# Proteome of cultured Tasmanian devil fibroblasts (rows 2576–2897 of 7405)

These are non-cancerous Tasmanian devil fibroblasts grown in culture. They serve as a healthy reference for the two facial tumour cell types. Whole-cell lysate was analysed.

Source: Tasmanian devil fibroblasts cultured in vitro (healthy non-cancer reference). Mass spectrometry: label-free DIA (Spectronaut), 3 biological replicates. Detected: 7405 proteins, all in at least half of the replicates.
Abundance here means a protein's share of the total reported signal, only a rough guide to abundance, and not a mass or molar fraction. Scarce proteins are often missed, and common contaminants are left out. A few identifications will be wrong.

| gene | protein | share (ppm) | seen in |
| --- | --- | --- | --- |
| ARPIN | Arpin | 31 | 3/3 |
| FAM3A | FAM3 metabolism regulating signaling molecule A | 31 | 3/3 |
| OS9 | Endoplasmic reticulum lectin | 31 | 3/3 |
| OXSR1 | non-specific serine/threonine protein kinase | 31 | 3/3 |
| ADAMTS4 | ADAM metallopeptidase with thrombospondin type 1 motif 4 | 31 | 3/3 |
| MSI2 | Musashi RNA binding protein 2 | 31 | 3/3 |
| POLR2G | DNA-directed RNA polymerase subunit | 31 | 3/3 |
| DDX47 | RNA helicase | 31 | 3/3 |
| A0A7N4P6M3 | Epiplakin 1 | 31 | 3/3 |
| LOC105750336 | COMM domain-containing protein 5 | 31 | 3/3 |
| PSMG2 | Proteasome assembly chaperone 2 | 31 | 3/3 |
| NRF1 | Nuclear respiratory factor 1 | 31 | 3/3 |
| ZNF609 | Zinc finger protein 609 | 31 | 3/3 |
| OSBPL9 | Oxysterol-binding protein | 31 | 3/3 |
| TBC1D23 | TBC1 domain family member 23 | 31 | 3/3 |
| ATF1 | Activating transcription factor 1 | 31 | 3/3 |
| A0A7N4PY62 | RING-type E3 ubiquitin transferase | 31 | 3/3 |
| APOO | MICOS complex subunit | 31 | 3/3 |
| NCAPH | Condensin complex subunit 2 | 31 | 3/3 |
| ACOX1 | Acyl-coenzyme A oxidase | 31 | 3/3 |
| NUMB | Protein numb homolog | 31 | 3/3 |
| AXL | receptor protein-tyrosine kinase | 31 | 3/3 |
| WASHC5 | WASH complex subunit 5 | 31 | 3/3 |
| YY1 | YY1 transcription factor | 31 | 3/3 |
| SYNJ2BP | PDZ domain-containing protein | 31 | 3/3 |
| COG5 | Conserved oligomeric Golgi complex subunit 5 | 31 | 3/3 |
| IK | IK cytokine | 31 | 3/3 |
| CDS2 | Phosphatidate cytidylyltransferase | 31 | 3/3 |
| LANCL2 | LanC like 2 | 30 | 3/3 |
| TSPAN3 | Tetraspanin 3 | 30 | 3/3 |
| GIGYF2 | GYF domain-containing protein | 30 | 3/3 |
| AAGAB | Alpha and gamma adaptin binding protein | 30 | 3/3 |
| NIBAN1 | Niban apoptosis regulator 1 | 30 | 3/3 |
| ACBD6 | Acyl-CoA-binding domain-containing protein 6 | 30 | 3/3 |
| NCOA4 | Nuclear coactivator domain-containing protein | 30 | 3/3 |
| NUDCD1 | NudC domain-containing protein 1 | 30 | 3/3 |
| PI4KA | 1-phosphatidylinositol 4-kinase | 30 | 3/3 |
| METAP1 | Methionine aminopeptidase | 30 | 3/3 |
| MRPS9 | Mitochondrial ribosomal protein S9 | 30 | 3/3 |
| PPP2R5A | Serine/threonine-protein phosphatase 2A 56 kDa regulatory subunit | 30 | 3/3 |
| DNAJC7 | DnaJ heat shock protein family (Hsp40) member C7 | 30 | 3/3 |
| MICAL1 | F-actin monooxygenase | 30 | 3/3 |
| PNN | Pinin | 30 | 3/3 |
| NUP62 | Nucleoporin NSP1-like C-terminal domain-containing protein | 30 | 3/3 |
| TEX264 | Testis expressed 264, ER-phagy receptor | 30 | 3/3 |
| TRIP10 | Thyroid hormone receptor interactor 10 | 30 | 3/3 |
| CRAT | Carnitine O-acetyltransferase | 30 | 3/3 |
| IL1R2 | Ig-like domain-containing protein | 30 | 3/3 |
| NECTIN1 | Nectin cell adhesion molecule 1 | 30 | 3/3 |
| PMM2 | Phosphomannomutase | 30 | 3/3 |
| SRSF12 | Serine and arginine rich splicing factor 12 | 30 | 3/3 |
| PXDN | Peroxidasin | 30 | 3/3 |
| ZNF622 | Zinc finger protein 622 | 30 | 3/3 |
| CNPY3 | Canopy FGF signaling regulator 3 | 30 | 3/3 |
| LUC7L | LUC7 like | 30 | 3/3 |
| PFDN5 | Prefoldin subunit 5 | 30 | 3/3 |
| ITGA1 | Integrin subunit alpha 1 | 30 | 3/3 |
| EMP1 | Epithelial membrane protein 1 | 30 | 3/3 |
| RRP1 | Ribosomal RNA processing 1B | 30 | 3/3 |
| DNASE1L1 | Deoxyribonuclease | 30 | 3/3 |
| PLPP6 | Phospholipid phosphatase 6 | 30 | 3/3 |
| TNFAIP2 | TNF alpha induced protein 2 | 30 | 3/3 |
| UNC119B | Unc-119 lipid binding chaperone B | 30 | 3/3 |
| PPP2R5E | Serine/threonine-protein phosphatase 2A 56 kDa regulatory subunit | 30 | 3/3 |
| MCFD2 | EF-hand domain-containing protein | 30 | 3/3 |
| TUBGCP3 | Gamma-tubulin complex component | 30 | 3/3 |
| SMARCB1 | SWI/SNF related, matrix associated, actin dependent regulator of chromatin, subfamily b, member 1 | 30 | 3/3 |
| OSTF1 | Osteoclast stimulating factor 1 | 30 | 3/3 |
| WDR11 | WD repeat domain 11 | 30 | 3/3 |
| XPR1 | Solute carrier family 53 member 1 | 30 | 3/3 |
| C1orf198 | Chromosome 1 open reading frame 198 | 30 | 3/3 |
| DYNLT3 | Dynein light chain Tctex-type 3 | 30 | 3/3 |
| PRMT3 | Protein arginine methyltransferase 3 | 30 | 3/3 |
| NOC4L | Nucleolar complex associated 4 homolog | 30 | 3/3 |
| AGO1 | Argonaute RISC component 1 | 30 | 3/3 |
| FRMD8 | FERM domain-containing protein | 30 | 3/3 |
| MTHFD2 | methenyltetrahydrofolate cyclohydrolase | 30 | 3/3 |
| NAA40 | N-alpha-acetyltransferase 40 | 30 | 3/3 |
| MICAL3 | F-actin monooxygenase | 30 | 3/3 |
| DCTN5 | Dynactin subunit 5 | 30 | 3/3 |
| LOC100933650 | IRF tryptophan pentad repeat domain-containing protein | 30 | 3/3 |
| RBM10 | RNA binding motif protein 10 | 30 | 3/3 |
| MTCH2 | Mitochondrial carrier 2 | 30 | 3/3 |
| HDHD2 | Haloacid dehalogenase like hydrolase domain containing 2 | 30 | 3/3 |
| MTSS1 | MTSS I-BAR domain containing 1 | 30 | 3/3 |
| LUZP1 | Leucine zipper protein 1 | 30 | 3/3 |
| UBAP2 | UBA domain-containing protein | 30 | 3/3 |
| UIMC1 | BRCA1-A complex subunit RAP80 | 29 | 3/3 |
| LCMT1 | Leucine carboxyl methyltransferase 1 | 29 | 3/3 |
| NECAP2 | NECAP endocytosis associated 2 | 29 | 3/3 |
| FYN | Tyrosine-protein kinase | 29 | 3/3 |
| GPD2 | Glycerol-3-phosphate dehydrogenase | 29 | 3/3 |
| ACSL1 | Long-chain-fatty-acid--CoA ligase | 29 | 3/3 |
| NUDCD3 | NudC domain containing 3 | 29 | 3/3 |
| LOC100923157 | Ribosomal protein S6 kinase | 29 | 3/3 |
| NELFCD | Negative elongation factor complex member C/D | 29 | 3/3 |
| GM2A | MD-2-related lipid-recognition domain-containing protein | 29 | 3/3 |
| ARRB2 | Arrestin beta 2 | 29 | 3/3 |
| RBM12B | RNA binding motif protein 12B | 29 | 3/3 |
| CDK9 | Cyclin dependent kinase 9 | 29 | 3/3 |
| DESI1 | Desumoylating isopeptidase 1 | 29 | 3/3 |
| FMR1 | Fragile X messenger ribonucleoprotein 1 | 29 | 3/3 |
| STK24 | Serine/threonine kinase 24 | 29 | 3/3 |
| RPRD1B | Regulation of nuclear pre-mRNA domain-containing protein | 29 | 3/3 |
| ELP3 | Elongator complex protein 3 | 29 | 3/3 |
| ATG7 | Ubiquitin-like modifier-activating enzyme ATG7 | 29 | 3/3 |
| PPP1R2 | Protein phosphatase inhibitor 2 | 29 | 3/3 |
| SDHC | Succinate dehydrogenase cytochrome b560 subunit, mitochondrial | 29 | 3/3 |
| ARFGEF1 | ADP ribosylation factor guanine nucleotide exchange factor 1 | 29 | 3/3 |
| DCUN1D1 | DCN1-like protein | 29 | 3/3 |
| TNNC1 | Troponin C1, slow skeletal and cardiac type | 29 | 3/3 |
| RAB5B | RAB5B, member RAS oncogene family | 29 | 3/3 |
| CCS | Superoxide dismutase copper chaperone | 29 | 3/3 |
| TGFBI | Transforming growth factor beta induced | 29 | 3/3 |
| TRIP4 | Thyroid hormone receptor interactor 4 | 29 | 3/3 |
| MPRIP | PH domain-containing protein | 29 | 3/3 |
| TSR1 | TSR1 ribosome maturation factor | 29 | 3/3 |
| GTF2A1 | General transcription factor IIA subunit 1 | 29 | 3/3 |
| SUGCT | Succinyl-CoA:glutarate-CoA transferase | 29 | 3/3 |
| CYP51A1 | Cytochrome P450 family 51 subfamily A member 1 | 29 | 3/3 |
| ARID2 | AT-rich interaction domain 2 | 29 | 3/3 |
| WNK1 | non-specific serine/threonine protein kinase | 29 | 3/3 |
| RRP9 | Ribosomal RNA processing 9, U3 small nucleolar RNA binding protein | 29 | 3/3 |
| EVA1B | Eva-1 homolog B | 29 | 3/3 |
| ABHD4 | Abhydrolase domain containing 4, N-acyl phospholipase B | 29 | 3/3 |
| PPP1R12C | cGMP-dependent protein kinase interacting domain-containing protein | 29 | 3/3 |
| MTA3 | Metastasis associated 1 family member 3 | 29 | 3/3 |
| TSNAX | Translin associated factor X | 29 | 3/3 |
| ARFGEF2 | ADP ribosylation factor guanine nucleotide exchange factor 2 | 29 | 3/3 |
| RPE | Ribulose-phosphate 3-epimerase | 29 | 3/3 |
| EPS15 | Epidermal growth factor receptor pathway substrate 15 | 29 | 3/3 |
| MAPRE2 | Uncharacterized protein | 29 | 3/3 |
| CHTOP | Chromatin target of PRMT1 | 29 | 3/3 |
| ABHD10 | Abhydrolase domain containing 10, depalmitoylase | 29 | 3/3 |
| PIK3R4 | non-specific serine/threonine protein kinase | 29 | 3/3 |
| UCK2 | Uridine-cytidine kinase | 29 | 3/3 |
| TIAL1 | TIA1 cytotoxic granule associated RNA binding protein like 1 | 29 | 3/3 |
| KTN1 | Kinectin 1 | 29 | 3/3 |
| ATP11B | Phospholipid-transporting ATPase | 29 | 3/3 |
| STAG2 | Cohesin subunit SA | 29 | 3/3 |
| CBX5 | Chromobox 5 | 29 | 3/3 |
| PEX5 | Peroxisomal targeting signal 1 receptor | 29 | 3/3 |
| SEC24B | SEC24 homolog B, COPII coat complex component | 29 | 3/3 |
| LOC100932522 | Tubulin alpha chain | 29 | 3/3 |
| XPOT | Exportin-T | 29 | 3/3 |
| POLR1E | RNA polymerase I subunit E | 29 | 3/3 |
| ITPRIP | Inositol 1,4,5-trisphosphate receptor interacting protein | 29 | 3/3 |
| SCRIB | Scribble planar cell polarity protein | 28 | 3/3 |
| OTUD6B | ubiquitinyl hydrolase 1 | 28 | 3/3 |
| CTIF | Cap binding complex dependent translation initiation factor | 28 | 3/3 |
| NEFL | IF rod domain-containing protein | 28 | 2/3 |
| VPS51 | Vacuolar protein sorting-associated protein 51 homolog | 28 | 3/3 |
| RIC8B | Synembryn | 28 | 3/3 |
| GGH | folate gamma-glutamyl hydrolase | 28 | 3/3 |
| PDCD2 | MYND-type domain-containing protein | 28 | 3/3 |
| DCTN6 | Dynactin subunit 6 | 28 | 3/3 |
| PEX6 | Peroxisomal biogenesis factor 6 | 28 | 3/3 |
| TRIOBP | PH domain-containing protein | 28 | 3/3 |
| DHCR24 | 24-dehydrocholesterol reductase | 28 | 3/3 |
| AUH | AU RNA binding methylglutaconyl-CoA hydratase | 28 | 3/3 |
| SCP2 | Sterol carrier protein 2 | 28 | 3/3 |
| STMN2 | Stathmin 2 | 28 | 3/3 |
| CCDC158 | Coiled-coil domain containing 158 | 28 | 3/3 |
| DCUN1D2 | DCN1-like protein | 28 | 3/3 |
| WDR18 | WD repeat-containing protein 18 | 28 | 3/3 |
| CLPTM1L | CLPTM1 like | 28 | 3/3 |
| DHX36 | RNA helicase | 28 | 3/3 |
| TMEM30A | Cell cycle control protein | 28 | 3/3 |
| RFC2 | Replication factor C subunit 2 | 28 | 3/3 |
| LUM | Lumican | 28 | 3/3 |
| TTLL12 | Tubulin tyrosine ligase like 12 | 28 | 3/3 |
| SLC25A4 | ADP/ATP translocase | 28 | 3/3 |
| C1S | Complement C1s | 28 | 3/3 |
| EXOC7 | Exocyst complex component 7 | 28 | 3/3 |
| GTF2F2 | General transcription factor IIF subunit 2 | 28 | 3/3 |
| MSTO1 | DML1/Misato tubulin domain-containing protein | 28 | 3/3 |
| HPCAL1 | Hippocalcin like 1 | 28 | 3/3 |
| REL | REL proto-oncogene, NF-kB subunit | 28 | 3/3 |
| GPX4 | Glutathione peroxidase | 28 | 3/3 |
| RPAP3 | RNA-polymerase II-associated protein 3-like C-terminal domain-containing protein | 28 | 3/3 |
| LOC100930244 | Carboxymuconolactone decarboxylase-like domain-containing protein | 28 | 3/3 |
| UBE3A | Ubiquitin-protein ligase E3A | 28 | 3/3 |
| WDR36 | Uncharacterized protein | 28 | 3/3 |
| ROCK2 | non-specific serine/threonine protein kinase | 28 | 3/3 |
| PPP2R5B | Serine/threonine-protein phosphatase 2A 56 kDa regulatory subunit | 28 | 3/3 |
| ATP5PF | ATP synthase-coupling factor 6, mitochondrial | 28 | 3/3 |
| LMCD1 | LIM and cysteine rich domains 1 | 28 | 3/3 |
| CPT2 | Carnitine palmitoyltransferase 2 | 28 | 3/3 |
| NFIC | Nuclear factor 1 | 28 | 3/3 |
| VTA1 | Vesicle trafficking 1 | 28 | 3/3 |
| SPTLC2 | Serine palmitoyltransferase long chain base subunit 2 | 28 | 3/3 |
| PTPN23 | Protein tyrosine phosphatase non-receptor type 23 | 28 | 3/3 |
| ZCCHC8 | Zinc finger CCHC domain-containing protein 8 | 28 | 3/3 |
| SUPT6H | Transcription elongation factor spt6 | 28 | 3/3 |
| AGPAT1 | 1-acyl-sn-glycerol-3-phosphate acyltransferase | 28 | 3/3 |
| UBE2D4 | Ubiquitin conjugating enzyme E2 D4 (putative) | 28 | 3/3 |
| MGAT2 | Alpha-1,6-mannosyl-glycoprotein 2-beta-N-acetylglucosaminyltransferase | 28 | 3/3 |
| ENOPH1 | Enolase-phosphatase 1 | 28 | 3/3 |
| WDR12 | Ribosome biogenesis protein WDR12 | 28 | 3/3 |
| G3VYQ3 | fructose-bisphosphate aldolase | 28 | 3/3 |
| DHX30 | RNA helicase | 28 | 3/3 |
| RAB9B | RAB9B, member RAS oncogene family | 28 | 3/3 |
| GRWD1 | Glutamate rich WD repeat containing 1 | 27 | 3/3 |
| NDUFA12 | NADH dehydrogenase [ubiquinone] 1 alpha subcomplex subunit 12 | 27 | 3/3 |
| TAF9B | TAF9 factor | 27 | 3/3 |
| NUP37 | Nucleoporin 37 | 27 | 3/3 |
| STXBP2 | Syntaxin binding protein 2 | 27 | 3/3 |
| NDUFB1 | NADH dehydrogenase [ubiquinone] 1 beta subcomplex subunit 1 | 27 | 3/3 |
| LOC100915643 | Inositol monophosphatase domain containing 1 | 27 | 3/3 |
| BAK1 | BCL2 antagonist/killer 1 | 27 | 3/3 |
| DIAPH2 | Diaphanous related formin 2 | 27 | 3/3 |
| NAAA | ceramidase | 27 | 3/3 |
| TMEM106B | Transmembrane protein 106B | 27 | 3/3 |
| GAK | Cyclin G associated kinase | 27 | 3/3 |
| KIFC1 | Kinesin-like protein | 27 | 3/3 |
| FAHD2A | Fumarylacetoacetate hydrolase domain containing 2A | 27 | 3/3 |
| ANKHD1 | Ankyrin repeat and KH domain containing 1 | 27 | 3/3 |
| SEH1L | SEH1 like nucleoporin | 27 | 3/3 |
| SAMD4A | Sterile alpha motif domain containing 4A | 27 | 3/3 |
| UBE2Z | Ubiquitin conjugating enzyme E2 Z | 27 | 3/3 |
| CRYAB | Alpha-crystallin B chain | 27 | 3/3 |
| C4H17orf49 | Chromatin complexes subunit BAP18 | 27 | 3/3 |
| ERLIN1 | Erlin | 27 | 3/3 |
| LAMP2 | Lysosomal associated membrane protein 2 | 27 | 3/3 |
| MTMR8 | phosphatidylinositol-3-phosphatase | 27 | 3/3 |
| ADK | Adenosine kinase | 27 | 3/3 |
| EXOSC6 | Exosome component 6 | 27 | 3/3 |
| STK38 | Serine/threonine kinase 38 | 27 | 3/3 |
| COG6 | Conserved oligomeric Golgi complex subunit 6 | 27 | 3/3 |
| RAB2B | RAB2B, member RAS oncogene family | 27 | 3/3 |
| MTA1 | Metastasis associated 1 | 27 | 3/3 |
| IFT52 | ABC-type uncharacterized transport system domain-containing protein | 27 | 2/3 |
| TMEM87A | Transmembrane protein 87A | 27 | 3/3 |
| AHCYL2 | Adenosylhomocysteinase like 2 | 27 | 3/3 |
| BNIP1 | BCL2 interacting protein 1 | 27 | 3/3 |
| ME1 | Malic enzyme | 27 | 3/3 |
| TIMM50 | Mitochondrial import inner membrane translocase subunit TIM50 | 27 | 3/3 |
| THG1L | Probable tRNA(His) guanylyltransferase | 27 | 3/3 |
| NFKB2 | Nuclear factor kappa B subunit 2 | 27 | 3/3 |
| GSTM3 | glutathione transferase | 27 | 3/3 |
| RAP1GDS1 | Rap1 GTPase-GDP dissociation stimulator 1 | 27 | 3/3 |
| SLC1A5 | Amino acid transporter | 27 | 3/3 |
| KDELR2 | ER lumen protein-retaining receptor | 27 | 3/3 |
| FBXO22 | FIST C-domain domain-containing protein | 27 | 3/3 |
| MPLKIP | M-phase specific PLK1 interacting protein | 27 | 3/3 |
| FAM114A2 | Family with sequence similarity 114 member A2 | 27 | 3/3 |
| TSPAN32 | Tetraspanin 32 | 27 | 2/3 |
| EIF2B4 | Eukaryotic translation initiation factor 2B subunit delta | 27 | 3/3 |
| PPA2 | inorganic diphosphatase | 27 | 3/3 |
| STAM | Signal transducing adaptor molecule | 27 | 3/3 |
| LSM1 | U6 snRNA-associated Sm-like protein LSm1 | 27 | 3/3 |
| OTULIN | OTU deubiquitinase with linear linkage specificity | 27 | 3/3 |
| DBT | Dihydrolipoamide acetyltransferase component of pyruvate dehydrogenase complex | 27 | 3/3 |
| CLPX | Caseinolytic mitochondrial matrix peptidase chaperone subunit X | 27 | 3/3 |
| CYP20A1 | Cytochrome P450 family 20 subfamily A member 1 | 27 | 3/3 |
| C2H9orf78 | Torsin family 1 member A | 27 | 3/3 |
| VAC14 | Protein VAC14 homolog | 27 | 3/3 |
| DNAJC8 | DnaJ heat shock protein family (Hsp40) member C8 | 27 | 3/3 |
| UBA3 | NEDD8-activating enzyme E1 catalytic subunit | 27 | 3/3 |
| HDGFL3 | HDGF like 3 | 27 | 3/3 |
| TMEM147 | BOS complex subunit TMEM147 | 27 | 3/3 |
| A0A7N4P6B8 | Laminin subunit alpha 3 | 27 | 3/3 |
| TIMM10 | Mitochondrial import inner membrane translocase subunit | 27 | 3/3 |
| ATP13A3 | Polyamine-transporting ATPase 13A3 | 27 | 3/3 |
| AJUBA | Ajuba LIM protein | 27 | 3/3 |
| UBE4A | Ubiquitin conjugation factor E4 | 27 | 3/3 |
| FAM118B | Protein FAM118B | 27 | 3/3 |
| DNAJC1 | DnaJ heat shock protein family (Hsp40) member C1 | 27 | 3/3 |
| ZNRD2 | Zinc ribbon domain containing 2 | 27 | 3/3 |
| HIBADH | 3-hydroxyisobutyrate dehydrogenase | 27 | 3/3 |
| POLR2M | DNA-directed RNA polymerase II subunit GRINL1A | 27 | 3/3 |
| PUM3 | PUM-HD domain-containing protein | 27 | 3/3 |
| POMGNT1 | Protein O-linked-mannose beta-1,2-N-acetylglucosaminyltransferase | 27 | 3/3 |
| TRMT1 | tRNA methyltransferase 1 | 27 | 3/3 |
| NOTCH1 | Neurogenic locus notch homolog protein 1 | 26 | 3/3 |
| NAGLU | N-acetyl-alpha-glucosaminidase | 26 | 3/3 |
| NLN | Neurolysin | 26 | 3/3 |
| PAOX | Polyamine oxidase | 26 | 3/3 |
| LACTB | Lactamase beta | 26 | 3/3 |
| SPG21 | SPG21 abhydrolase domain containing, maspardin | 26 | 3/3 |
| POSTN | Periostin | 26 | 3/3 |
| VPS18 | Vacuolar protein sorting-associated protein 18 homolog | 26 | 3/3 |
| SUDS3 | SDS3 homolog, SIN3A corepressor complex component | 26 | 3/3 |
| PHLDA3 | Pleckstrin homology like domain family A member 3 | 26 | 3/3 |
| SIDT2 | SID1 transmembrane family member 2 | 26 | 3/3 |
| LOC100926346 | Cadherin domain-containing protein | 26 | 3/3 |
| IMP3 | IMP U3 small nucleolar ribonucleoprotein 3 | 26 | 3/3 |
| PCYT1B | choline-phosphate cytidylyltransferase | 26 | 3/3 |
| TANC1 | Tetratricopeptide repeat, ankyrin repeat and coiled-coil containing 1 | 26 | 3/3 |
| CMSS1 | Cms1 ribosomal small subunit homolog | 26 | 3/3 |
| P2RY11 | Uncharacterized protein | 26 | 3/3 |
| IGF1R | Tyrosine-protein kinase receptor | 26 | 3/3 |
| TBRG4 | RAP domain-containing protein | 26 | 3/3 |
| LOC100916768 | Uncharacterized protein | 26 | 3/3 |
| THYN1 | Thymocyte nuclear protein 1 | 26 | 3/3 |
| MPDU1 | Mannose-P-dolichol utilization defect 1 protein | 26 | 3/3 |
| SH3KBP1 | SH3 domain containing kinase binding protein 1 | 26 | 3/3 |
| WRNIP1 | UBZ4-type domain-containing protein | 26 | 3/3 |
| NLRX1 | NLR family member X1 | 26 | 3/3 |
| PPIP5K2 | Inositol hexakisphosphate and diphosphoinositol-pentakisphosphate kinase | 26 | 3/3 |
| PIGU | Phosphatidylinositol glycan anchor biosynthesis class U | 26 | 3/3 |
| KCTD15 | Potassium channel tetramerization domain containing 15 | 26 | 3/3 |
| TMEM209 | Transmembrane protein 209 | 26 | 3/3 |
| EIF2B2 | Eukaryotic translation initiation factor 2B subunit beta | 26 | 3/3 |
| FAH | Fumarylacetoacetase | 26 | 3/3 |
| LDHD | Lactate dehydrogenase D | 26 | 3/3 |
| MFN1 | Mitofusin 1 | 26 | 3/3 |
| A0A7N4NNF1 | PH domain-containing protein | 26 | 3/3 |
| GALT | Galactose-1-phosphate uridylyltransferase | 26 | 3/3 |
| COMT | Catechol O-methyltransferase | 26 | 3/3 |
| TRIM25 | Tripartite motif containing 25 | 26 | 3/3 |
| GATAD2B | GATA zinc finger domain containing 2B | 26 | 3/3 |
| BRD4 | Bromodomain containing 4 | 26 | 3/3 |
| COA3 | Cytochrome c oxidase assembly factor 3 | 26 | 3/3 |
| POLR2L | DNA-directed RNA polymerases I, II, and III subunit RPABC5 | 26 | 3/3 |
| HIP1 | Huntingtin interacting protein 1 | 26 | 3/3 |
| GBA2 | Non-lysosomal glucosylceramidase | 26 | 3/3 |
| PWP2 | Small-subunit processome Utp12 domain-containing protein | 26 | 3/3 |
| TPRKB | EKC/KEOPS complex subunit TPRKB | 26 | 3/3 |
| FAR1 | Fatty acyl-CoA reductase | 26 | 3/3 |
| NUBP2 | Cytosolic Fe-S cluster assembly factor NUBP2 | 26 | 3/3 |
| GPKOW | G-patch domain and KOW motifs-containing protein | 26 | 3/3 |